**mutL (DNA mismatch repair protein MutL), Pseudomonas aeruginosa**

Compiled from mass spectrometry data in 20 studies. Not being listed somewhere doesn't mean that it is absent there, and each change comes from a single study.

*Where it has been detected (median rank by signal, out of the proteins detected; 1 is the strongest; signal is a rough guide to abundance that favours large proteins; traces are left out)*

cultured cells (Pseudomonas aeruginosa with Pseudomonas phage WCHPA-P1) [#670 of 3400 (1 study)]
cultured cells [#980 of 2700 (18 studies, middle half 850 to 1300)]
cultured cells (Pseudomonas aeruginosa with Pseudomonas phage phiKZ) [#1300 of 3000 (2 studies, 760 to 1800)]
intracellular in epithelial cells (Pseudomonas aeruginosa with Homo sapiens) [#2300 of 4200 (1 study)]

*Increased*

oxaborole-resistant mutant 5 vs wild type [Pseudomonas aeruginosa cultured in LB medium to early stationary phase]: 1.5-fold (n=4)
oxaborole-resistant mutant 11 vs wild type [Pseudomonas aeruginosa cultured in LB medium to early stationary phase]: 1.7-fold (n=4)
nutrient-replete growth vs 48 h nitrogen starvation [Pseudomonas aeruginosa UCBPP-PA14 cells in MOPS minimal medium]: 4.1-fold (n=4)